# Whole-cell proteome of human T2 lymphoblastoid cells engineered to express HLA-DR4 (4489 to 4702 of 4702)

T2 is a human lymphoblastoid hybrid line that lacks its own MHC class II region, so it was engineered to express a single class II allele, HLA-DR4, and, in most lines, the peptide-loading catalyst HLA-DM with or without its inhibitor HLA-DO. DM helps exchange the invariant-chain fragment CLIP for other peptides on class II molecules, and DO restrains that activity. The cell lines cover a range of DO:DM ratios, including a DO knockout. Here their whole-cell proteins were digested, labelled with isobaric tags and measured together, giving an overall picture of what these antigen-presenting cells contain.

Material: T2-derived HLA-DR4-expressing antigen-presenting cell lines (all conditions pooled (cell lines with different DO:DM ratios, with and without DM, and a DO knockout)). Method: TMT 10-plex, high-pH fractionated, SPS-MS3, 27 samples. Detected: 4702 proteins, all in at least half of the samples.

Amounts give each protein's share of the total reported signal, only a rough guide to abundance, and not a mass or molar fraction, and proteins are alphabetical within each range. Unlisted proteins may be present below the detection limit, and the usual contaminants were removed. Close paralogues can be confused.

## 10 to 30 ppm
A8K455, S-adenosylmethionine synthase
A8K5L4, cDNA FLJ76843, highly similar to Homo sapiens guanine nucleotide binding protein (G protein), alpha 15 (Gq class) (GNA15), mRNA
A8K6L3, cDNA FLJ76883, highly similar to Homo sapiens FKSG44 gene (FKSG44), mRNA
A8K6M4, cDNA FLJ75725, highly similar to Homo sapiens vesicle transport through interaction with t-SNAREs homolog 1B (yeast) (VTI1B), mRNA
ARFRP1, ADP-ribosylation factor related protein 1
ARHGAP5, Rho GTPase-activating protein 5
ARID4B, AT rich interactive domain 4B (RBP1-like), isoform CRA_d
ARSA, Arylsulfatase A, isoform CRA_a
B2R6V2, cDNA, FLJ93132, highly similar to Homo sapiens CDC7 cell division cycle 7 (S. cerevisiae) (CDC7), mRNA
B2R749, cDNA, FLJ93285, highly similar to Homo sapiens cell division cycle associated 3 (CDCA3), mRNA
B2R762, cDNA, FLJ93300, highly similar to Homo sapiens interferon regulatory factor 6 (IRF6), mRNA
B2R8K8, cDNA, FLJ93949, highly similar to Homo sapiens NIMA (never in mitosis gene a)-related kinase 7 (NEK7), mRNA
B2R932, cDNA, FLJ94187, highly similar to Homo sapiens CD99 antigen (CD99), mRNA
B2RBF5, cDNA, FLJ95483, highly similar to Homo sapiens chitobiase, di-N-acetyl- (CTBS), mRNA
B2RCP3, cDNA, FLJ96188, highly similar to Homo sapiens kinesin family member 5A (KIF5A), mRNA
B2RE36, cDNA, FLJ96903
B3KN09, cDNA FLJ13173 fis, clone NT2RP3003831, highly similar to Endonuclease G-like 1 (EC 3.1.30.-)
B3KN76, cDNA FLJ13834 fis, clone THYRO1000684, highly similar to Homo sapiens MON1 homolog B (MON1B), mRNA
B3KQ18, cDNA FLJ32632 fis, clone SYNOV1000190, highly similar to Alpha-1,3-mannosyl-glycoprotein2-beta-N- acetylglucosaminyltransferase (EC 2.4.1.101)
B3KUH0, cDNA FLJ39883 fis, clone SPLEN2016268, highly similar to Protein CHMP7
B4DMJ5, cDNA FLJ53012, highly similar to Tubulin beta-7 chain
B4E0B2, cDNA FLJ51426, highly similar to Adapter-related protein complex 3 beta-1 subunit
B4E171, Tetraspanin
BCL7C, B-cell CLL/lymphoma 7 protein family member C
BNIP1, Vesicle transport protein SEC20
BROX, BRO1 domain-containing protein BROX
CALCOCO2, Calcium-binding and coiled-coil domain-containing protein 2
CALU, Calumenin, isoform CRA_a
CAMKMT, Calmodulin-lysine N-methyltransferase
CASP7, Caspase-7
CCDC59, Thyroid transcription factor 1-associated protein 26
CDAN1, Codanin-1
CDC2L5, Cell division cycle 2-like 5 (Cholinesterase-related cell division controller), isoform CRA_a
CETN3, Centrin-3
CHCHD6, MICOS complex subunit
CHCHD8, Coiled-coil-helix-coiled-coil-helix domain containing 8, isoform CRA_a
CIAO3, Cytosolic iron-sulfur assembly component 3
CLDND1, Claudin domain-containing protein 1
CLP1, Polyribonucleotide 5'-hydroxyl-kinase Clp1
CLPTM1, Cleft lip and palate associated transmembrane protein 1 isoform 1
CMC4, Cx9C motif-containing protein 4
CMTR2, Cap-specific mRNA (nucleoside-2'-O-)-methyltransferase 2
COMMD8, COMM domain-containing protein 8
CRIPT, Cysteine-rich PDZ-binding protein
CSNK1D, Casein kinase I isoform delta
DHX40, Probable ATP-dependent RNA helicase DHX40
DTD1, D-tyrosyl-tRNA(Tyr) deacylase
DTX2, Probable E3 ubiquitin-protein ligase DTX2
DUSP11, RNA/RNP complex-1-interacting phosphatase
ECSIT, Evolutionarily conserved signaling intermediate in Toll pathway, mitochondrial
ELF1, ETS-related transcription factor Elf-1
ELP4, Elongator complex protein 4
EMB, Embigin
EML2, Echinoderm microtubule-associated protein-like 2
FAM177A1, Protein FAM177A1
FAM98C, Family with sequence similarity 98, member C
FBXW11, F-box/WD repeat-containing protein 11
FCSK, L-fucose kinase
FHIP2A, FHF complex subunit HOOK interacting protein 2A
GAPD, Glyceraldehyde-3-phosphate dehydrogenase
GON7, EKC/KEOPS complex subunit GON7
GPATCH11, G patch domain-containing protein 11
GTPBP3, 5-taurinomethyluridine-[tRNA] synthase subunit GTPB3, mitochondrial
hCG_2027080, Peptide deformylase
hCG_22253, HCG22253, isoform CRA_a
HDAC5, Histone deacetylase 5
HEL-S-62p, Epididymis secretory sperm binding protein Li 62p
HEL-S-88, Epididymis secretory protein Li 88
HSD17B7, 3-keto-steroid reductase/17-beta-hydroxysteroid dehydrogenase 7
HSP90AA4P, Putative heat shock protein HSP 90-alpha A4
INPP4A, Inositol polyphosphate-4-phosphatase type I A
INTS10, Integrator complex subunit 10
JMJD6, Bifunctional arginine demethylase and lysyl-hydroxylase JMJD6
JMY, Junction-mediating and -regulatory protein
KMT5A, N-lysine methyltransferase KMT5A
LAMTOR5, Ragulator complex protein LAMTOR5
LRCH4, Leucine-rich repeat and calponin homology domain-containing protein 4
LZTS2, Leucine zipper putative tumor suppressor 2
MTCH1, MTCH1 protein
MYO19, Unconventional myosin-XIX
NAGLU, Alpha-N-acetylglucosaminidase
NEMP1, Nuclear envelope integral membrane protein 1
PAGR1, PAXIP1-associated glutamate-rich protein 1
PDCD7, Programmed cell death protein 7
PDE4DIP, Myomegalin
PHF15, PHD finger protein 15, isoform CRA_a
PLA2G15, Lysosomal phospholipase A and acyltransferase
POU2F2, POU domain protein
PPIL4, Peptidyl-prolyl cis-trans isomerase-like 4
PPM1F, Protein phosphatase 1F
PXN, Paxillin
Q59FR8, Galectin
Q96BE0, Heat shock cognate 71 kDa protein
RAB33A, Ras-related protein Rab-33A
RAB33B, Ras-related protein Rab-33B
RAB3IP, Rab-3A-interacting protein
RANBP9, RAN binding protein 9, isoform CRA_a
RERE, Arginine-glutamic acid dipeptide (RE) repeats, isoform CRA_a
RETREG3, Reticulophagy regulator 3
RIOK1, Serine/threonine-protein kinase RIO1
RNF168, E3 ubiquitin-protein ligase RNF168
RPL22L1, 60S ribosomal protein L22-like 1
RREB1, Ras responsive element binding protein 1, isoform CRA_a
SEMA4A, Semaphorin-4A
SHOC2, Leucine-rich repeat protein SHOC-2
SLC23A2, Solute carrier family 23 (Nucleobase transporters), member 2, isoform CRA_a
SPPL2A, Signal peptide peptidase-like 2A
SRGAP2, SLIT-ROBO Rho GTPase-activating protein 2
STX7, Syntaxin-7
SURF2, Surfeit locus protein 2
TDRD7, Tudor domain-containing protein 7
TESC, Calcineurin B homologous protein 3
TFEB, Transcription factor EB
THTPA, Thiamine-triphosphatase
TNFRSF10D, Tumor necrosis factor receptor superfamily member 10D
TOP3B, DNA topoisomerase
TPP1, Tripeptidyl peptidase I, isoform CRA_a
TSEN15, tRNA-splicing endonuclease subunit Sen15
TUBGCP5, Gamma-tubulin complex component
TUT4, Terminal uridylyltransferase 4
UBAC1, Ubiquitin-associated domain-containing protein 1
UFC1, Ubiquitin-fold modifier-conjugating enzyme 1
UROS, Uroporphyrinogen III synthase isoform 1
USP32, Ubiquitin carboxyl-terminal hydrolase 32
VPS13D, Intermembrane lipid transfer protein VPS13D
WDR55, WD repeat-containing protein 55
YRDC, Threonylcarbamoyl-AMP synthase
YTHDC2, 3'-5' RNA helicase YTHDC2
ZBTB11, Zinc finger and BTB domain-containing protein 11

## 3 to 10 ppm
A8K5H3, cDNA FLJ78647, highly similar to Homo sapiens zinc finger, FYVE domain containing 20 (ZFYVE20), mRNA
A8K724, cDNA FLJ76899, highly similar to Homo sapiens p21(CDKN1A)-activated kinase 4 (PAK4), mRNA
A8K818, cDNA FLJ75784, highly similar to Homo sapiens CD3E antigen, epsilon polypeptide associated protein (CD3EAP), mRNA
A8K8Y8, cDNA FLJ77796, highly similar to Homo sapiens evolutionarily conserved G-patch domain containing protein mRNA
ACSS2, Acetyl-coenzyme A synthetase, cytoplasmic
ATF7IP, Activating transcription factor 7-interacting protein 1
BNIP2, BCL2/adenovirus E1B 19 kDa protein-interacting protein 2
BRMS1L, Breast cancer metastasis-suppressor 1-like protein
C10orf4, Chromosome 10 open reading frame 4, isoform CRA_b
C14orf118, Chromosome 14 open reading frame 118, isoform CRA_d
C1orf9, Chromosome 1 open reading frame 9, isoform CRA_d
CEND1, Cell cycle exit and neuronal differentiation protein 1
CEP152, Centrosomal protein of 152 kDa
CHST14, Carbohydrate sulfotransferase 14
CORO7, Coronin-7
COX19, Cytochrome c oxidase assembly protein COX19
CUTC, Copper homeostasis protein cutC homolog
DNAJC21, DnaJ homolog subfamily C member 21
ERBIN, Erbin
FUT8, Alpha-(1,6)-fucosyltransferase
GABPB2, GA binding protein transcription factor, beta subunit 2, isoform CRA_b
GK, Glycerol kinase
GNG2, Guanine nucleotide-binding protein subunit gamma
GNL3L, Guanine nucleotide binding protein-like 3 (Nucleolar)-like, isoform CRA_a
HAUS8, HAUS augmin-like complex subunit 8
I6MBV4, EBF1-PDGFRB fusion protein
IFT27, Intraflagellar transport protein 27 homolog
ITGAV, ITGAV protein
ITPR1, Inositol 1,4,5-trisphosphate-gated calcium channel ITPR1
KBTBD8, Kelch repeat and BTB domain-containing protein 8
KDM4A, Lysine-specific demethylase 4A
KIDINS220, Kinase D-interacting substrate of 220 kDa
LAMTOR2, Ragulator complex protein LAMTOR2
LAT2, Linker for activation of T-cells family member 2
LDAH, Lipid droplet-associated hydrolase
LSM11, U7 snRNA-associated Sm-like protein LSm11
LSR, Lipolysis-stimulated lipoprotein receptor
LYRM4, LYR motif-containing protein 4
MAD2L1BP, MAD2L1-binding protein
MAX, Protein max
MB21D2, Nucleotidyltransferase MB21D2
MELTF, Melanotransferrin
MLLT4, Afadin
MMAA, MMAA protein
MRPL13, Large ribosomal subunit protein uL13m
MTERF3, Transcription termination factor 3, mitochondrial
MTR, 5-methyltetrahydrofolate-homocysteine methyltransferase
NARG1L, NMDA receptor regulated 1-like
NDC80, Kinetochore associated 2, isoform CRA_a
NSUN6, tRNA (cytosine(72)-C(5))-methyltransferase NSUN6
NUPL2, Nucleoporin-like protein 2
PDCD2, Programmed cell death protein 2
PLEKHO2, Pleckstrin homology domain-containing family O member 2
POP7, Ribonuclease P protein subunit p20
POU2F1, POU domain protein
PRPSAP1, Phosphoribosyl pyrophosphate synthase-associated protein 1
PXMP2, Peroxisomal membrane protein 2
Q5U0D0, Mitogen-activated protein kinase kinase kinase 7
QSER1, Glutamine and serine-rich protein 1
RETSAT, All-trans-retinol 13,14-reductase
RFT1, Man(5)GlcNAc(2)-PP-dolichol translocation protein RFT1
RPL36AL, Ribosomal protein eL42-like
SERGEF, Secretion-regulating guanine nucleotide exchange factor
SH3TC1, SH3 domain and tetratricopeptide repeat-containing protein 1
SIT1, Signaling threshold-regulating transmembrane adapter 1
SLC12A9, Solute carrier family 12 member 9
SLC25A17, Peroxisomal membrane protein PMP34
SLC7A6OS, Probable RNA polymerase II nuclear localization protein SLC7A6OS
SNUPN, Snurportin-1
SPG7, Mitochondrial inner membrane m-AAA protease component paraplegin
ST3GAL2, ST3 beta-galactoside alpha-2,3-sialyltransferase 2, isoform CRA_a
TAB2, TGF-beta-activated kinase 1 and MAP3K7-binding protein 2
TACI, Tumor necrosis factor receptor superfamily member 13B
TBC1D2B, TBC1 domain family member 2B
TCIRG1, V-type proton ATPase 116 kDa subunit a 3
TMEM259, Membralin
TPD52L1, Tumor protein D53
TSR3, 18S rRNA aminocarboxypropyltransferase
UXT, Protein UXT
VLDLR, Very low-density lipoprotein receptor
VPS13B, Intermembrane lipid transfer protein VPS13B
VPS52, Vacuolar protein sorting 52 (Yeast)
WDR73, WDR73 protein
XIRP1, Xin actin-binding repeat-containing protein 1
ZNF587, Zinc finger protein 587